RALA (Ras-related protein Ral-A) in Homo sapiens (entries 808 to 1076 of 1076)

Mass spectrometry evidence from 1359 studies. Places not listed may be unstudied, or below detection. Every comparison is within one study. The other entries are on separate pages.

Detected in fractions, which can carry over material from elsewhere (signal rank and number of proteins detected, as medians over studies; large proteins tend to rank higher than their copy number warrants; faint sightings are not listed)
MT-2 cells, extracellular vesicles (Homo sapiens with human T-lymphotropic virus 1); rank 140 of 570 (1 study)
MRC-5 cells, membranes; rank 300 of 2800 (1 study)
HUVEC, extracellular matrix deposit; rank 240 of 1700 (1 study)
K562 cells, extracellular vesicles; rank 250 of 1700 (2 studies, 180 to 320)
Expi293F cells, extracellular vesicles; rank 320 of 2900 (1 study)
spinal cord, synaptoneurosomes; rank 460 of 5500 (1 study)
red blood cells, membranes; rank 200 of 1100 (1 study)
MDA-MB-231 cells, extracellular vesicles; rank 270 of 1800 (6 studies, 68 to 510)
nasal epithelial cells, mucus; rank 400 of 4000 (1 study)
NGP cells, plasma membrane; rank 480 of 5500 (1 study)
rhabdomyosarcoma cells, membranes; rank 430 of 4500 (1 study)
U2OS cells, mitochondrial membranes; rank 390 of 3600 (1 study)
K562 cells, lysosomes; rank 400 of 3700 (1 study)
amniotic fluid, extracellular vesicles; rank 390 of 3400 (3 studies, 270 to 590)
HEK293F cells, microsomes; rank 400 of 3500 (1 study)
BxPC-3 cells, extracellular vesicles (Homo sapiens with Rattus norvegicus); rank 220 of 960 (1 study)
brain microvascular endothelial cells, extracellular vesicles (Homo sapiens with Escherichia coli); rank 240 of 1200 (1 study)
MCF7 cells, membrane and organelle fraction; rank 300 of 1800 (1 study)
apoptotic bodies, extracellular vesicles; rank 340 of 2200 (1 study)
induced pluripotent stem cells, mitochondria-enriched membranes; rank 420 of 3300 (1 study)
bronchial epithelial cells, mucus; rank 480 of 4000 (1 study)
HEK293T cells, extracellular vesicles; rank 370 of 2300 (4 studies, 240 to 450)
NCCIT cells, membranes; rank 440 of 3400 (1 study)
HEK293 cells, exported nanoparticle-condensate complexes; rank 390 of 2500 (1 study)
HEK293T cells, REEP5-positive ER membrane vesicles; rank 470 of 3700 (1 study)
regulatory T cells, extracellular vesicles; rank 230 of 840 (1 study)
placental mesenchymal stromal cells, extracellular vesicles; rank 240 of 880 (1 study)
fetal cortex cerebroids, soluble ECM fraction; rank 420 of 2800 (1 study)
IMR-90 cells, lysosomes; rank 300 of 1300 (1 study)
HAP1 cells, mitochondria; rank 430 of 2700 (1 study)
HEK293T cells, SEC61b-positive ER membrane vesicles; rank 340 of 1700 (1 study)
ascites, extracellular vesicles; rank 320 of 1500 (1 study)
Jurkat cells, extracellular vesicles; rank 540 of 4100 (2 studies, 450 to 630)
prefrontal cortex, large extracellular vesicles; rank 280 of 1100 (1 study)
angular gyrus, sarkosyl-insoluble fraction; rank 560 of 4000 (1 study)
fibroblasts, mitochondria-enriched membranes; rank 500 of 3100 (1 study)
middle frontal gyrus, membranes; rank 370 of 1700 (1 study)
U2OS cells, mitochondria-enriched membranes; rank 580 of 3900 (1 study)
hippocampus, lysis buffer extract; rank 620 of 4300 (1 study)
hippocampus, RIPA buffer extract; rank 610 of 4200 (1 study)
substantia nigra, synaptosomes; rank 310 of 1100 (1 study)
HEK293 cells, mitochondria; rank 720 of 5600 (2 studies, 490 to 940)
HEK293T cells, mitochondria; rank 500 of 2800 (3 studies, 360 to 790)
THP-1 macrophages, lipid droplets; rank 390 of 1600 (1 study)
A549 cells, early endosomes (Homo sapiens with Influenza A virus); rank 840 of 7400 (1 study)
virions (Human betaherpesvirus 5 with Homo sapiens); rank 470 of 2300 (2 studies, 410 to 540)
A549 cells, late endosomes (Homo sapiens with Influenza A virus); rank 840 of 7200 (1 study)
fetal cortex cerebroids, cellular CHAPS-soluble fraction; rank 530 of 2700 (1 study)
MDA-MB-231 cells, membranes; rank 700 of 4300 (1 study)
KE-37 cells, centrosomes; rank 600 of 3000 (1 study)
frontal cortex, aggregate-depleted supernatant; rank 430 of 1500 (1 study)
K562 cells, mitochondria soluble fraction; rank 520 of 2200 (1 study)
HepG2 cells, mitochondria; rank 460 of 1700 (1 study)
lung adenocarcinoma cell lines, membranes; rank 530 of 2200 (1 study)
MCF-7 cells, extracellular vesicles; rank 440 of 1500 (2 studies, 260 to 630)
angular gyrus, Sarkosyl-soluble fraction; rank 730 of 4000 (1 study)
HCT116 cells, extracellular vesicles; rank 490 of 1800 (1 study)
kidney organoids, cellular fraction; rank 750 of 4100 (1 study)
fetal cortex cerebroids, insoluble extracellular matrix fraction; rank 590 of 2500 (1 study)
PNT2 cells, membranes; rank 650 of 3000 (1 study)
HEK293T cells, microsomes; rank 950 of 6400 (1 study)
HCT116 cells, membranes; rank 680 of 3100 (2 studies, 670 to 680)
K562 cells, lysosomal insoluble fraction; rank 750 of 3600 (1 study)
virions (Zaire ebolavirus with Homo sapiens); rank 760 of 3300 (1 study)
brain microvascular endothelial cells, extracellular vesicles; rank 650 of 2200 (2 studies, 450 to 850)
cerebral cortex, microvessels; rank 1100 of 6100 (1 study)
iPSC-derived cortical neurons, insoluble fraction; rank 810 of 3200 (1 study)
MDA-MB-231 cells, nucleus; rank 970 of 4600 (1 study)
brain, sarkosyl-insoluble fraction; rank 730 of 2500 (1 study)
iPSC-derived cardiac fibroblast matrix, decellularized extracellular matrix; rank 1100 of 5700 (1 study)
BEAS-2B cells, cytoplasm; rank 930 of 3800 (1 study)
retina, RIPA buffer extract; rank 1000 of 4600 (1 study)
kidney organoids, extracellular matrix; rank 920 of 3500 (1 study)
LNCaP cells, extracellular vesicles; rank 960 of 3800 (1 study)
BEAS-2B cells, nucleus; rank 940 of 3600 (1 study)
HUVEC, culture medium; rank 900 of 3100 (1 study)
16HBE14o- cells, microvesicles (Homo sapiens with Mycobacteroides abscessus); rank 1200 of 4500 (1 study)
cerebral cortex, synaptoneurosomes; rank 1300 of 5400 (1 study)
fibroblasts, organelles; rank 1500 of 6700 (1 study)
RPE1 cells, chromatin; rank 1300 of 4600 (1 study)
metastatic melanoma tissue, extracellular vesicles; rank 1500 of 6000 (1 study)
fibroblasts, organelles (Homo sapiens with Murine respirovirus); rank 1600 of 6700 (1 study)
HEK293F cells, cytoplasm; rank 1600 of 5700 (1 study)

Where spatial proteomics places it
plasma membrane; U2OS cells, Flp-In 293 cells, MRC-5 cells, fibroblasts, HFFF2 cells, HCC827 cells, U251 cells, liver, HEK293 cells, SGBS adipocytes, SGBS preadipocytes, iNeurons, CFBE41o- cells, A549 cells

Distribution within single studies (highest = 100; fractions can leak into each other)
biliary tract cancer cell lines 100, stomach cancer cell lines 63, central nervous system cancer cell lines 59, autonomic ganglia cancer cell lines 56, down to prostate cancer cell lines 29
HBMEC/ciB cells plasma membrane 100, HBMEC/ciB cells crude membranes 54, hCMEC/D3 cells plasma membrane 29, hCMEC/D3 cells crude membranes 16
SK-BR-3 cells 100, HCC70 cells 98, HCC1187 cells 83, MCF7 cells 78, down to LCC2 cells 56
MDA-MB-157 cells 100, T47D cells 84, HCC1419 cells 81, BT-20 cells 66, down to HCC1143 cells 48
liver sinusoidal endothelial cells 100, hepatic stellate cells 90, Kupffer cells 51, hepatocytes 6
foreskin fibroblasts 100, induced pluripotent stem cells 60, embryoid bodies 43
foreskin fibroblasts 100, embryonic stem cells 61, embryoid bodies 57
NB4 cells 100, KG-1 cells 71, SKM-1 cells 67, HL-60 cells 66, down to UT-7 cells 24
RPMI-7951 cells 100, SK-MEL-3 cells 87, G-361 cells 78, SK-MEL-1 cells 50, down to SH-4 cells 26
COR-L24 cells 100, SU.86.86 cells 85, KYSE-270 cells 70, TT cells 27
lung alveoli 100, fibroblastic foci 41, mature scar 37
fractions of trophectoderm stem cells: extracellular vesicles 100, nanovesicles 13, whole 7
CAL-33 cells 100, SK-N-AS cells 77, Jurkat cells 44, HEK293T cells 36
vertebra 100, skull 94, pelvis 35
adipocytes 100, white adipose tissue 65, stromal vascular fraction 29
AsPC-1 cells 100, SW1990 cells 95, HPAC cells 62, Panc 10.05 cells 46, down to MIA PaCa-2 cells 18
NCI-H1975 cells culture medium 100, NCI-H23 cells culture medium 27, NCI-H1437 cells culture medium 26
CaOV3 cells 100, SK-OV-3 cells 31, JHOC-5 cells 25, ES-2 cells 24, down to OVSAHO cells 11
fractions of DiFi cells: extracellular vesicles 100, heavy extracellular vesicles 20
K562 cells 100, NOMO-1 cells 97, MOLM-16 cells 37
fractions of HEK293T cells: REEP5-positive ER membrane vesicles 100, microsomes 51, whole 20

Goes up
human 22Rv1 prostate cancer cells | PeS-9 (4 µM, 48 h) vs DMSO vehicle | 1.6x (n=3)
human A549 cells | PR8 virus with NS1 F103/M106 infection vs mock | 1.7x (n=6)
human A549 cells | NS1 G184R vs NS1 G184 virus (dsRNA-binding mutant, F103/M106 background) | 1.6x (n=6)
human cerebral organoids derived from stem cells | day 70 vs day 0 of differentiation | 1.3x (n=4)
human cerebral organoids derived from stem cells | day 120 vs day 0 of differentiation | 1.4x (n=4)
primary human coronary artery endothelial cells cultured for 7 days | 1% O2 vs 20% O2 for 7 days | 2.6x (n=5)
human neural stem cells differentiated in culture for 14 days vs human neural stem cells in culture | 14 days of differentiation (PBS) vs undifferentiated | 2.5x (n=3)
human neocortex-derived neuroepithelial stem cell cultures | 60 days of differentiation vs undifferentiated stem cells | 1.8x (n=3)
human neocortex-derived neuroepithelial stem cell cultures | 90 days of differentiation vs undifferentiated stem cells | 1.7x (n=3)
human neocortex-derived neuroepithelial stem cell cultures | 120 days of differentiation vs undifferentiated stem cells | 1.9x (n=2)
patient-derived GNS166 glioma stem cells cultured as adherent neural stem cell cultures | 5 µM FRB44 vs untreated | 1.9x (n=4)
patient-derived GNS166 glioma stem cells cultured as adherent neural stem cell cultures | 5 µM FRB56 vs untreated | 1.9x (n=4)
human Hap1 cells | chloroquine vs untreated, both DDI2 knockout | 1.4x (n=2)
human HEK293 cells | MRPS27 knockout vs wild type | 1.6x (n=4)
human HEK293T cells | MG132 vs DMSO in cysteine-free medium | 1.8x (n=4)
human HEK293T cells | MLN4924 vs DMSO in cysteine-free medium | 1.8x (n=4)
human HT-1080 fibrosarcoma cells | RSL3 vs vehicle (DMSO) | 1.4x (n=3)
human hiPSC-derived Ngn2-induced neurons vs human hiPSCs | Ngn2-induced neurons (18 days) vs hiPSCs | 1.7x (n=2)
human iPSC-derived NGN2-induced glial-free excitatory neurons (igNeurons) differentiated from iPSCs | 9 days of differentiation vs undifferentiated iPSCs | 2.3x (n=3)
human iPSC-derived NGN2-induced glial-free excitatory neurons (igNeurons) differentiated from iPSCs | day 40 neurons vs undifferentiated iPSCs | 4.5x (n=3)
human iPSC-derived cells carrying doxycycline-inducible NGN2, cultured feeder-free | day 7 of neuronal induction vs undifferentiated iPSCs | 1.6x (n=3)
human iPSC-derived cells carrying doxycycline-inducible NGN2, cultured feeder-free | day 14 of neuronal induction vs undifferentiated iPSCs | 2.3x (n=3)
macrophages differentiated from human induced pluripotent stem cells | IFNγ plus LPS (48 h) vs untreated | 1.8x (n=3)
macrophages differentiated from human induced pluripotent stem cells | IFNγ plus LPS vs IL-4 (48 h) | 2.1x (n=3)
human KOLF2.1J iPSCs differentiated into neurons in culture | day 7 of neuronal differentiation vs undifferentiated iPSCs | 2x (n=5)
human KOLF2.1J iPSCs differentiated into neurons in culture | day 10 of neuronal differentiation vs undifferentiated iPSCs | 1.9x (n=5)
human KOLF2.1J iPSCs differentiated into neurons in culture | day 14 of neuronal differentiation vs undifferentiated iPSCs | 2.3x (n=5)
human KOLF2.1J iPSCs differentiated into neurons in culture | day 21 of neuronal differentiation vs undifferentiated iPSCs | 2.6x (n=5)
human KOLF2.1J iPSCs differentiated into neurons in culture | day 28 of neuronal differentiation vs undifferentiated iPSCs | 3x (n=5)
human NGN3-inducible iPSC-derived neurons (NGN3m line) differentiated in culture | day 5 vs day 0 of doxycycline-induced NGN3 differentiation | 1.8x (n=3)
human NGN3-inducible iPSC-derived neurons (NGN3m line) differentiated in culture | day 5 vs day 3 of doxycycline-induced NGN3 differentiation | 1.8x (n=3)
human Ff-I01 iPSCs differentiated into hepatocyte-like cells in 2D culture | day 7 of differentiation vs day 0 iPSCs | 1.7x (n=3)
human Ff-I01 iPSCs differentiated into hepatocyte-like cells in 2D culture | day 9 of differentiation vs day 0 iPSCs | 1.5x (n=3)
human Ff-I01 iPSCs differentiated into hepatocyte-like cells in 2D culture | day 11 of differentiation vs day 0 iPSCs | 1.6x (n=3)
human Ff-I01 iPSCs differentiated into hepatocyte-like cells in 2D culture | day 13 of differentiation vs day 0 iPSCs | 2.2x (n=3); this study has 2 more such comparisons
human jejunal enteroids derived from adult stem cells | basal-out suspension culture vs Matrigel culture, both in differentiation medium for 6 days | 1.7x (n=4)
human JMSU1 bladder cancer cells | erdafitinib-resistant vs parental | 1.6x (n=3)
human K562 cells with SNORD127 gene inactivated | PMA vs untreated, in SNORD127-inactivated cells | 1.6x (n=3)
lysosomes isolated by Lyso-IP from human K562 CRISPRi cells (total lysosomal extract) | MYLIP knockdown vs non-targeting control | 1.5x (n=3)
human LUHMES cells differentiated towards neurons in culture | day 15 of differentiation vs day 0, wild type | 2.4x (n=3)
membrane proteins from human lung adenocarcinoma cell lines | CL1-5 cell line vs CL1-0 cell line | 1.5x (n=3)
human LX-2 hepatic stellate cell line lysates | TGF-β1 vs untreated | 1.9x (n=6)
monocyte-derived myeloid cells from healthy human blood donors vs monocytes from healthy human blood donors | M1 macrophages vs monocytes | 3.1x (n=3)
human MCF10A cells | TGF-β1 (10 days) vs untreated | 1.8x (n=2)
mitochondria isolated from human MCF-7 cells | ruxolitinib vs untreated, both in hypoxia (1% O2) | 1.6x
human MDA-MB-231 breast cancer cells | NEDD4 siRNA knockdown vs control siRNA | 1.3x (n=3)
human MDA-MB-231 breast cancer cells | palbociclib (7 days) vs DMSO, in serum-containing medium | 1.6x (n=2)
human MDA-MB-231 breast cancer cells | palbociclib (7 days) vs DMSO, serum-free medium for the last 24 h | 1.6x (n=3)
serum-free culture medium of human MDA-MB-231 breast cancer cells | palbociclib (7 days) vs DMSO | 2.5x (n=3)
human MDA-MB-435 cells | CPYPP (10 µM, 24 h) vs untreated | 1.6x (n=2)
extracellular vesicles secreted by human MOLM-14 acute myeloid leukemia cells | 100 nM crenolanib vs DMSO control | 1.4x (n=3)
extracellular vesicles secreted by human MOLM-14 acute myeloid leukemia cells | 10 nM crenolanib plus 50 nM HPI-1 vs DMSO control | 1.3x (n=3)
monocyte-derived myeloid cells from healthy human blood donors | CAF-induced MDSC vs immature dendritic cells | 2.3x (n=3)
human NCI-H1975 lung carcinoma cells | TGF-beta (24 h) vs unstimulated | 1.6x (n=3)
formalin-fixed paraffin-embedded pancreas tissue from people | pancreatoblastoma vs normal | 1.6x (n=9)
formalin-fixed paraffin-embedded pancreas tissue from people | pancreatic ductal adenocarcinoma vs normal | 2.3x (n=9)
human PaTu-8902 pancreatic cancer cells | 5 uM brequinar (7 days) vs DMSO | 1.7x (n=3)
human PC-3 prostate cancer cells | long-term zinc treatment vs untreated | 1.7x (n=3)
human ReNcell neural stem cells differentiated into neurons | day 8 vs day 0 of neuronal induction, 2D culture | 1.6x (n=2)
human ReNcell neural stem cells differentiated into neurons | day 8 vs day 0 of neuronal induction, 3D culture | 1.5x (n=2)
human ReNcell neural stem cells differentiated into neurons | day 18 vs day 0 of neuronal induction, 3D culture | 1.6x (n=2)
in vitro differentiated human SGBS adipocytes | 10 µM TBBPA vs DMSO (8 days) | 1.8x (n=4)
human SH-SY5Y neuroblastoma cells | retinoic acid in 10% FBS for 6 days vs undifferentiated | 1.7x (n=3)
skin tape strips from adults with moderate-to-severe atopic dermatitis, abrocitinib arm | abrocitinib 4 weeks vs before treatment, lesional skin | 1.6x (n=11)
patient-derived SU-DIPGXIII diffuse midline glioma cells | FB23-2 (8 µM, 24 h) vs DMSO | 1.8x (n=3)
human SUM159 breast cancer cells | MZ1-resistant vs parental | 1.6x (n=4)
human THP-1 cells | Semliki Forest virus infection vs mock | 2.1x (n=4)
small extracellular vesicles from human triple-negative breast cancer cells | chloroquine vs untreated | 1.3x (n=3)
extracellular vesicles from human U266 multiple myeloma cells vs extracellular vesicles from human MM.1s multiple myeloma cells | U266 EVs vs MM.1s EVs | 3.3x (n=3)
human UM-Chor1 chordoma cells expressing Cas9 | TBXT-inhibiting DARPin D4 vs control DARPin E3_5, both with IGFBP3 knockout | 1.5x (n=3)
urothelial bladder cancer tissue from patients | stage T1 grade 2-3 vs stage Ta grade 1 tumours | 6.9x (n=6)
urothelial bladder cancer tissue from patients | stage T2-T3 grade 3 vs stage Ta grade 1 tumours | 9.8x (n=6)

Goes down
primary B cells isolated from human peripheral blood and cultured | EBV infection (14 days) vs uninfected | 1.4x (n=3)
primary B cells isolated from human peripheral blood and cultured | EBV infection (28 days) vs uninfected | 1.4x (n=3)
embryoid bodies differentiated from human hi12 iPSCs vs human hi12 induced pluripotent stem cells | embryoid bodies vs iPSCs | 1.4x (n=3)
primary normal human epidermal keratinocytes (NHEK) expanded in culture | UVA irradiation (7 days) vs unirradiated | quantified only in control 7 d (n=3)
esophageal biopsies from humans | Barrett's esophagus vs normal esophagus | 2.3x (n=5)
human HEK293T cells | MARCHF6 knockout vs non-targeting control | 1.3x (n=3)
H9 human embryonic stem cells differentiating into induced neurons by NGN2 induction | day 1 vs day 0 of neuronal differentiation | 2x (n=2)
H9 human embryonic stem cells differentiating into induced neurons by NGN2 induction | day 2 vs day 0 of neuronal differentiation | 2x (n=2)
H9 human embryonic stem cells differentiating into induced neurons by NGN2 induction | day 4 vs day 0 of neuronal differentiation | 2.1x (n=2)
H9 human embryonic stem cells differentiating into induced neurons by NGN2 induction | day 6 vs day 0 of neuronal differentiation | 2.5x (n=2); this study has 3 more such comparisons
human induced pluripotent stem cells differentiated into keratinocytes in culture | passage 0 vs day 17 of differentiation | 1.5x (n=5)
human JeKo-1 mantle cell lymphoma cells with CRISPR activation | RNF19B activation vs non-targeting control, both after CTL019 CAR-T cells | 1.7x (n=3)
immortalized human KM155C25 skeletal muscle satellite cells | differentiation day 3 (72 h) vs proliferating myoblasts (day -1) | 1.3x (n=3)
lung tissue biopsies from adult patients | idiopathic pulmonary fibrosis vs control | 2.2x (n=11)
surgically resected lung tissue from lung adenocarcinoma patients | lung adenocarcinoma vs matched adjacent normal lung | 5.9x (n=22)
primary human myotubes differentiated in culture from skeletal muscle myoblasts in serum-free medium | day 10 vs day 1 of differentiation, without IGF1 | 1.5x (n=4)
right ventricular myocardium of human hearts | HFrEF without right ventricular dysfunction vs non-failing donor hearts | 1.8x (n=10)
right ventricular myocardium of human hearts | HFrEF with right ventricular dysfunction vs non-failing donor hearts | 1.8x (n=10)
in vitro differentiated human SGBS adipocytes | 10 µM TBBPS vs DMSO (8 days) | 1.6x (n=4)
in vitro differentiated human SGBS adipocytes | 10 µM TCBPS vs DMSO (8 days) | 1.6x (n=4)
human SW620 colorectal adenocarcinoma cells vs human SW480 colorectal adenocarcinoma cells | SW620 vs SW480 cells | 1.3x (n=3)
urine of people in living kidney transplantation | recipients 4 weeks after transplantation vs donors before transplantation | 1.8x (n=23)
human WERI-RB1 retinoblastoma cells | etoposide-resistant WERI-ETOR vs parental WERI-RB1 | 1.7x (n=5)
laser-microdissected formalin-fixed post-mortem human brain tissue | MS chronic inactive lesion vs control white matter | 2.8x (n=3)

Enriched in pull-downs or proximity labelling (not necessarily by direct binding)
RNA pull-downs from human A549 lung cancer cell lysates | LncPTEN1 RNA pull-down vs control pull-down | 4.1x (n=3)
PhastID proximity-labeling streptavidin pull-downs from human A549 cells | wild-type KRAS PhastID pull-down vs no-bait control | 49x (n=3)
PhastID proximity-labeling streptavidin pull-downs from human A549 cells | KRAS G12C PhastID pull-down vs no-bait control | 48x (n=3)
PhastID proximity-labeling streptavidin pull-downs from human A549 cells | KRAS G12D PhastID pull-down vs no-bait control | 29x (n=3)
PhastID proximity-labeling streptavidin pull-downs from human A549 cells | KRAS G12V PhastID pull-down vs no-bait control | 12x (n=3)
streptavidin pull-downs of biotinylated proteins from CD9-knockout human A549 lung epithelial cells | CD9-TurboID vs cytosolic TurboID, 240 min biotin | quantified only in CD9 uninfected 240 min (n=3)
extracellular vesicles from primary human adipose-derived stem/stromal cells cultured in serum-free medium vs conditioned medium of primary human adipose-derived stem/stromal cells cultured in serum-free medium | extracellular vesicles vs conditioned medium | quantified only in ASC vesicles (n=3)
streptavidin pull-downs of OSTAC-biotinylated proteins from human AML-3 leukemia cells | C15TeOPP probe vs FPP control | 3.3x (n=3)
pull-downs with NeutrAvidin beads from lysates of human bone marrow stromal cells | sHA1 pull-down vs biotin alone | 3.4x (n=5)
pull-downs with NeutrAvidin beads from lysates of human bone marrow stromal cells | 6psHA pull-down vs biotin alone | 4.6x (n=5)
pull-downs with NeutrAvidin beads from lysates of human bone marrow stromal cells | ppsHA pull-down vs biotin alone | 3.6x (n=5)
extracellular vesicles from primary human dermal fibroblasts cultured in serum-free medium vs conditioned medium of primary human dermal fibroblasts cultured in serum-free medium | extracellular vesicles vs conditioned medium | quantified only in DF vesicles (n=3)
anti-V5 nanobody pull-downs from Toxoplasma gondii ME49-infected human foreskin fibroblasts | V5-MOSPD2 pull-down vs untagged control pull-down | quantified only in V5-MOSPD2 bait (n=2)
streptavidin pull-downs of biotinylated proteins from human HEK293 cells | APEX2-CFTR WT pull-down vs non-transfected cells | quantified only in APEX2-CFTR WT (n=3)
streptavidin pull-downs of miniTurbo proximity labelling in human Flp-In T-REx 293 cells | RIPK2-miniTurbo pull-down vs GFP-miniTurbo, both DMSO | 2.1x (n=3)
acyl-biotin exchange streptavidin pull-downs from human HEK293 cells | hydroxylamine-treated (S-palmitoylated protein enrichment) vs no hydroxylamine control | quantified only in hydroxylamine (n=4)
anti-GFP BiCAP pull-downs from human HEK293T cells co-expressing V1 and V2 constructs | FAM134B BiCAP pull-down vs control vector pull-down | 2.6x (n=3)
XO44 kinase-probe pull-downs from human HEK293T cells | XO44 probe vs no probe | quantified only in probe only (n=2)
streptavidin pull-downs of APEX2-biotinylated proteins from human HEK293T cells | late endosome/lysosome APEX2 (LAMTOR1) vs cytosolic APEX2 (NES) | 2.4x (n=3)
Af1521 macrodomain pull-downs from human HEK293T cells expressing YFP-PARP14 vs empty control-bead pull-downs from human HEK293T cells expressing YFP-PARP14 | Af1521 beads vs empty beads, with macrodomain 1 mutant PARP14 expressed | 2x (n=5, technical repeats)
streptavidin pull-downs of biotinylated proteins from human MAPT-knockout iPSC-derived glutamatergic neurons | BirA-0N4R-Tau vs BirA alone | quantified only in BirA-0N4R (n=3)
biotinylated peptide pull-downs from human OE19 cell lysate | FGFR2 PRM peptide pull-down vs scrambled peptide pull-down | quantified only in FGFR2 PRM (n=3, technical repeats)
streptavidin pull-downs of biotin-phenol-labeled proteins from human UW228 medulloblastoma cells expressing FRS2 fusions | FRS2-APEX2 pull-down vs FRS2-mNeonGreen no-APEX control, in serum-free medium | quantified only in APEX2 serum-free (n=3)

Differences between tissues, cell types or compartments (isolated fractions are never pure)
Homo sapiens | embryonal carcinoma cells vs foreskin fibroblasts | 1.6x lower (n=3)
Homo sapiens extracellular vesicles | adipocyte-fraction EVs vs stromal vascular fraction EVs | 8x higher (n=11)
Homo sapiens | primary adipocytes vs stromal vascular fraction | 3.2x higher (n=7)
extracellular vesicles isolated by density gradient from postmortem brain tissue of individuals with Alzheimer's disease | density fraction 4 (endo-lysosomal-enriched EVs) vs fraction 1 (plasma membrane-enriched EVs) | 2.1x lower (n=8)
extracellular vesicles isolated by density gradient from postmortem brain tissue of individuals with Alzheimer's disease | density fraction 8 vs fraction 1 | 2.3x lower (n=5)
Homo sapiens cardiac progenitor cells extracellular vesicles | P1 subpopulation vs unfractionated bulk sEVs | 2.7x higher (n=4)
small extracellular vesicles from human cardiac progenitor cell cultures, SEC-separated | P1 vs P2 subpopulation | 2.6x higher (n=4)
small extracellular vesicles from human cardiac progenitor cell cultures, SEC-separated | P3 vs P2 subpopulation | 1.9x lower (n=4)
Homo sapiens CD4+ T cells | membrane/organelle fraction vs cytosol, resting cells | 4.1x higher (n=3)
conditioned medium of human DiFi colorectal cancer cells | exomeres vs extracellular vesicle pellet, 2D culture | 5.9x lower (n=3)
conditioned medium of human DiFi colorectal cancer cells | supermeres vs extracellular vesicle pellet, 2D culture | quantified only in EV pellet 2D (n=3)
conditioned medium of human DiFi colorectal cancer cells grown in a 3D hollow-fiber bioreactor | non-vesicular fraction vs small EVs | quantified only in Small EVs (n=4)
Homo sapiens | embryonic stem cells vs foreskin fibroblasts | 1.9x lower (n=3)
laser-capture microdissected formalin-fixed lung tissue from humans | epithelium overlying fibroblastic foci vs IPF alveoli | 5x lower (n=11)
Homo sapiens | fibroblastic focus vs adjacent alveoli | 2.4x lower (n=6)
Homo sapiens | fibroblasts vs iPSCs | 1.7x higher (n=3)
Homo sapiens | foreskin fibroblasts vs H9 embryonic stem cells | 1.6x higher (n=3)
Homo sapiens | foreskin fibroblasts vs HS980 embryonic stem cells | 1.5x higher (n=3)
Homo sapiens HBMEC/ciB cells | plasma membrane vs crude membrane in HBMEC/ciB cells | 1.8x higher (n=3)
Homo sapiens plasma membrane | HBMEC/ciB vs hCMEC/D3 plasma membrane | 3.5x higher (n=3)
Homo sapiens hCMEC/D3 cells | plasma membrane vs crude membrane in hCMEC/D3 cells | 1.6x higher (n=3)
Homo sapiens | immortalized HCMEC/D3 cells vs primary HBMVEC | 2.9x lower (n=3)
human HEK293T cells expressing cleavable epitope-tagged SEC61b | microsomes vs cell lysate | 1.4x higher (n=3)
Homo sapiens | hepatic stellate cells vs hepatocytes | 16x higher (n=3)
Homo sapiens | hiPS cells vs HEK293 cells, both carrying inducible KRAB-dCas9 | 2.3x higher (n=3)
extracellular vesicles from conditioned medium of human Jurkat cells | 100,000 g pellet vs 10,000 g pellet | 3.5x higher (n=3)
Homo sapiens | KURAMOCHI vs NIHOVCAR3 cells | 1.7x lower (n=6)
Homo sapiens | KURAMOCHI vs CAOV3 cells | 9x lower (n=6)
Homo sapiens | liver sinusoidal endothelial cells vs hepatocytes | 18x higher (n=3)
laser-microdissected formalin-fixed paraffin-embedded lung sections from people with idiopathic pulmonary fibrosis | blood vessels vs alveoli | 4.3x lower (n=3)
serum-free conditioned medium of human MRC5 lung fibroblasts | extracellular vesicle fraction vs soluble factor fraction | 31x higher (n=5)
human neural stem cells | nucleus vs cytosol | 1.9x higher (n=4)
Homo sapiens | ductal organoids vs exocrine tissue | 3.2x higher (n=2)
Homo sapiens | RKO cells vs iPSCs | 1.4x lower (n=3)
Homo sapiens | SCC-25 cells vs HSC-6 cells | 2.4x higher (n=3)
Homo sapiens | skull vs pelvis | 2.6x higher (n=15)
human SW480 colorectal cancer cells | small extracellular vesicles vs cell lysate | 35x higher (n=3)
human SW480 colorectal cancer cells | large extracellular vesicles vs cell lysate | 25x higher (n=3)
human SW480 colorectal cancer cells | small membrane-bound remnants vs cell lysate | 6.8x higher (n=3)
human SW620 colorectal cancer cells | small extracellular vesicles vs cell lysate | 28x higher (n=3)
human SW620 colorectal cancer cells | large extracellular vesicles vs cell lysate | 28x higher (n=3)
human SW620 colorectal cancer cells | small membrane-bound remnants vs cell lysate | 5.2x higher (n=3)
Homo sapiens trophectoderm stem cells | extracellular vesicles vs whole cell lysate | 14x higher (n=6)
Homo sapiens | whole adipose tissue vs stromal vascular fraction | 2.3x higher (n=7)
laser-microdissected formalin-fixed post-mortem human brain tissue | white matter vs cortex in control brain | 2x higher (n=3)